# Topical zileuton and protein levels in imiquimod-inflamed mouse back skin (rows 1–129 of 259)

Mice received imiquimod cream on the back for a week to induce psoriasis-like dermatitis. From day 3 they were also treated either with zileuton gel or with vehicle gel. Zileuton inhibits 5-lipoxygenase (ALOX5), the enzyme that starts leukotriene synthesis; leukotriene B4 is a potent neutrophil attractant.

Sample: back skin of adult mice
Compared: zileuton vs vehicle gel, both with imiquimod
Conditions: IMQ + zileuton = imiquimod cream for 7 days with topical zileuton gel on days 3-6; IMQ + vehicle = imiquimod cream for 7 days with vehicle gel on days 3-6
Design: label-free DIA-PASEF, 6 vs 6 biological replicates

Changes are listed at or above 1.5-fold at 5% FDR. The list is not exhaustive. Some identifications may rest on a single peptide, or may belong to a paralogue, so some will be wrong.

Of 6985 proteins compared, 58 were higher and 201 lower in “IMQ + zileuton” than in “IMQ + vehicle”.

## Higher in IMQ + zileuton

| gene name | accession | protein name | fold change |
| --- | --- | --- | --- |
| Rbp7 | Q9EPC5 | Retinoid-binding protein 7 | 2.7x |
| Asprv1 | Q09PK2 | Retroviral-like aspartic protease 1 | 2.5x |
| Cyp2e1 | Q05421 | Cytochrome P450 2E1 | 2.3x |
| Lrrc8b | Q5DU41 | Volume-regulated anion channel subunit LRRC8B | 2.3x |
| Slc12a6 | Q924N4 | Solute carrier family 12 member 6 | 2.2x |
| Ccdc61 | Q3UJV1 | Centrosomal protein CCDC61 | 2.2x |
| Tspo | P50637 | Translocator protein | 2.2x |
| Tlk1 | Q8C0V0 | Serine/threonine-protein kinase tousled-like 1 | 2.2x |
| Clca2 | Q8BG22 | Calcium-activated chloride channel regulator 2 | 2.1x |
| Trpv4 | Q9EPK8 | Transient receptor potential cation channel subfamily V member 4 | 2x |
| Cacnb3 | P54285 | Voltage-dependent L-type calcium channel subunit beta-3 | 2x |
| St3gal6 | Q8VIB3 | Type 2 lactosamine alpha-2,3-sialyltransferase | 2x |
| Serpina12 | Q7TMF5 | Serpin A12 | 2x |
| Scd1 | P13516 | Acyl-CoA desaturase 1 | 1.9x |
| Klf3 | Q60980 | Krueppel-like factor 3 | 1.9x |
| Lpxn | Q99N69 | Leupaxin | 1.9x |
| Idua | P48441 | Alpha-L-iduronidase | 1.9x |
| Fsd2 | Q8BZ52 | Fibronectin type III and SPRY domain-containing protein 2 | 1.9x |
| Fam241b | Q9D882 | Protein FAM241B | 1.8x |
| Arpp19 | P56212 | cAMP-regulated phosphoprotein 19 | 1.8x |
| Krt10 | P02535 | Keratin, type I cytoskeletal 10 | 1.7x |
| Txnrd2 | Q9JLT4 | Thioredoxin reductase 2, mitochondrial | 1.7x |
| Nudt13 | Q8JZU0 | NAD(P)H pyrophosphatase NUDT13, mitochondrial | 1.7x |
| Acss3 | Q14DH7 | Acyl-CoA synthetase short-chain family member 3, mitochondrial | 1.7x |
| Yif1a | Q91XB7 | Protein YIF1A | 1.7x |
| Dtx2 | Q8R3P2 | Probable E3 ubiquitin-protein ligase DTX2 | 1.7x |
| Nabp2 | Q8R2Y9 | SOSS complex subunit B1 | 1.7x |
| Cfd | P03953 | Complement factor D | 1.7x |
| Egln1 | Q91YE3 | Egl nine homolog 1 | 1.7x |
| Itga8 | A2ARA8 | Integrin alpha-8 | 1.6x |
| Sardh | Q99LB7 | Sarcosine dehydrogenase, mitochondrial | 1.6x |
| Celsr2 | Q9R0M0 | Cadherin EGF LAG seven-pass G-type receptor 2 | 1.6x |
| Ogfr | Q99PG2 | Opioid growth factor receptor | 1.6x |
| Clec11a | O88200 | C-type lectin domain family 11 member A | 1.6x |
| Prkca | P20444 | Protein kinase C alpha type | 1.6x |
| Fdx1 | P46656 | Adrenodoxin, mitochondrial | 1.6x |
| H1-0 | P10922 | Histone H1.0 | 1.6x |
| Mfn2 | Q80U63 | Mitofusin-2 | 1.6x |
| Eno2 | P17183 | Gamma-enolase | 1.6x |
| Ndufb11 | O09111 | NADH dehydrogenase [ubiquinone] 1 beta subcomplex subunit 11, mitochondrial | 1.6x |
| Ca12 | Q8CI85 | Carbonic anhydrase 12 | 1.6x |
| Eef2k | O08796 | Eukaryotic elongation factor 2 kinase | 1.6x |
| Krt1 | P04104 | Keratin, type II cytoskeletal 1 | 1.6x |
| Nfic | P70255 | Nuclear factor 1 C-type | 1.6x |
| Cst3 | P21460 | Cystatin-C | 1.6x |
| Nudt14 | Q9D142 | Uridine diphosphate glucose pyrophosphatase NUDT14 | 1.5x |
| Osbpl5 | Q9ER64 | Oxysterol-binding protein-related protein 5 | 1.5x |
| Pdcd4 | Q61823 | Programmed cell death protein 4 | 1.5x |
| Cyp2s1 | Q9DBX6 | Cytochrome P450 2S1 | 1.5x |
| Pip4p1 | Q3TWL2 | Type 1 phosphatidylinositol 4,5-bisphosphate 4-phosphatase | 1.5x |
| Ghitm | Q91VC9 | Growth hormone-inducible transmembrane protein | 1.5x |
| Mmgt1 | Q8K273 | ER membrane protein complex subunit 5 | 1.5x |
| Cd34 | Q64314 | Hematopoietic progenitor cell antigen CD34 | 1.5x |
| Scara5 | Q8K299 | Scavenger receptor class A member 5 | 1.5x |
| Reck | Q9Z0J1 | Reversion-inducing cysteine-rich protein with Kazal motifs | 1.5x |
| Osbpl1a | Q91XL9 | Oxysterol-binding protein-related protein 1 | 1.5x |
| Mab21l4 | Q8CEZ4 | Protein mab-21-like 4 | 1.5x |
| Lmod3 | E9QA62 | Leiomodin-3 | 1.5x |

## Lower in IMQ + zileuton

| symbol | accession | protein name | fold change |
| --- | --- | --- | --- |
| Camp | P51437 | Cathelicidin antimicrobial peptide | 9.4x |
| Ngp | O08692 | Neutrophilic granule protein | 9.2x |
| Pglyrp1 | O88593 | Peptidoglycan recognition protein 1 | 7.5x |
| Ltf | P08071 | Lactotransferrin | 7.2x |
| Ctsg | P28293 | Cathepsin G | 7.2x |
| Mpo | P11247 | Myeloperoxidase | 6.1x |
| Mmp9 | P41245 | Matrix metalloproteinase-9 | 5.9x |
| Krt77 | Q6IFZ6 | Keratin, type II cytoskeletal 1b | 5.6x |
| Alox8 | O35936 | Polyunsaturated fatty acid lipoxygenase ALOX8 | 5.5x |
| Cd177 | Q8R2S8 | CD177 antigen | 5.4x |
| Retnlg | Q8K426 | Resistin-like gamma | 5.3x |
| Prtn3 | Q61096 | Myeloblastin | 4.8x |
| Uox | P25688 | Uricase | 4.6x |
| Lcn2 | P11672 | Neutrophil gelatinase-associated lipocalin | 4.6x |
| Sprr2f | O70557 | Small proline-rich protein 2F | 4.4x |
| Gca | Q8VC88 | Grancalcin | 4.3x |
| Elane | Q3UP87 | Neutrophil elastase | 4.2x |
| Chil3 | O35744 | Chitinase-like protein 3 | 4.1x |
| Lyz2 | P08905 | Lysozyme C-2 | 3.5x |
| S100a8 | P27005 | Protein S100-A8 | 3.4x |
| Olfm4 | Q3UZZ4 | Olfactomedin-4 | 3.3x |
| Slc7a11 | Q9WTR6 | Cystine/glutamate transporter | 2.9x |
| S100a9 | P31725 | Protein S100-A9 | 2.9x |
| Mmp8 | O70138 | Neutrophil collagenase | 2.8x |
| Padi4 | Q9Z183 | Protein-arginine deiminase type-4 | 2.8x |
| Defb3 | Q9WTL0 | Beta-defensin 3 | 2.7x |
| Col4a2 | P08122 | Collagen alpha-2(IV) chain | 2.6x |
| Sprr2d | O70555 | Small proline-rich protein 2D | 2.6x |
| Marcks | P26645 | Myristoylated alanine-rich C-kinase substrate | 2.5x |
| Lilrb4a | Q64281 | Leukocyte immunoglobulin-like receptor subfamily B member 4A | 2.4x |
| Ncf4 | P97369 | Neutrophil cytosol factor 4 | 2.4x |
| Abcb9 | Q9JJ59 | ABC-type oligopeptide transporter ABCB9 | 2.4x |
| Ttr | P07309 | Transthyretin | 2.4x |
| Syngr2 | O55101 | Synaptogyrin-2 | 2.4x |
| Slc2a3 | P32037 | Solute carrier family 2, facilitated glucose transporter member 3 | 2.3x |
| Pla2g4b | P0C871 | Cytosolic phospholipase A2 beta | 2.3x |
| Mcpt8 | P43430 | Mast cell protease 8 | 2.3x |
| Alox5ap | P30355 | Arachidonate 5-lipoxygenase-activating protein | 2.3x |
| Cxcl13 | O55038 | C-X-C motif chemokine 13 | 2.3x |
| Stfa2 | P35174 | Stefin-2 | 2.3x |
| Apoa4 | P06728 | Apolipoprotein A-IV | 2.3x |
| Rac2 | Q05144 | Ras-related C3 botulinum toxin substrate 2 | 2.3x |
| Fga | E9PV24 | Fibrinogen alpha chain | 2.3x |
| Hk3 | Q3TRM8 | Hexokinase-3 | 2.2x |
| Fgb | Q8K0E8 | Fibrinogen beta chain | 2.2x |
| Ncf2 | O70145 | Neutrophil cytosol factor 2 | 2.2x |
| Sting1 | Q3TBT3 | Stimulator of interferon genes protein | 2.1x |
| Spi1 | P17433 | Transcription factor PU.1 | 2.1x |
| Lpo | Q5SW46 | Lactoperoxidase | 2.1x |
| Hp | Q61646 | Haptoglobin | 2.1x |
| Col4a1 | P02463 | Collagen alpha-1(IV) chain | 2.1x |
| Fgg | Q8VCM7 | Fibrinogen gamma chain | 2.1x |
| Pstpip2 | Q99M15 | Proline-serine-threonine phosphatase-interacting protein 2 | 2.1x |
| Hmgcr | Q01237 | 3-hydroxy-3-methylglutaryl-coenzyme A reductase | 2x |
| Pfkfb4 | Q6DTY7 | 6-phosphofructo-2-kinase/fructose-2,6-bisphosphatase 4 | 2x |
| C5ar1 | P30993 | C5a anaphylatoxin chemotactic receptor 1 | 2x |
| Stmn1 | P54227 | Stathmin | 2x |
| Il1a | P01582 | Interleukin-1 alpha | 2x |
| P01804 | P01804 | Ig heavy chain V-III region HPC76 | 2x |
| Pzp | Q61838 | Pregnancy zone protein | 2x |
| Chi3l1 | Q61362 | Chitinase-3-like protein 1 | 2x |

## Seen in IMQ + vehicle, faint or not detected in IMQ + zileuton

| gene | protein id | description | replicates detected |
| --- | --- | --- | --- |
| Fam168a | Q8BGZ2 | Protein FAM168A | 6/6 |
| Eln | P54320 | Elastin | 6/6 |
| Fam184b | Q0KK56 | Protein FAM184B | 6/6 |
| Saa1 | P05366 | Serum amyloid A-1 protein | 6/6 |
| Atf4 | Q06507 | Cyclic AMP-dependent transcription factor ATF-4 | 6/6 |
| Mcemp1 | Q9D8U6 | Mast cell-expressed membrane protein 1 | 6/6 |
| C8a | Q8K182 | Complement component C8 alpha chain | 6/6 |
| Slfn1 | Q9Z0I7 | Schlafen family member 1 | 6/6 |
| Pglyrp4 | Q0VB07 | Peptidoglycan recognition protein 4 | 6/6 |
| Krtap6-5 | Q925H3 | Keratin-associated protein 6-5 | 6/6 |

Neutrophil granule and surface proteins (Camp, Ngp, Ltf, Mpo, Elane, Prtn3, Cd177, Mmp8/9) are lower with zileuton. In whole skin this most likely reflects fewer infiltrating neutrophils rather than changes inside keratinocytes. The increases are modest, mostly about two-fold.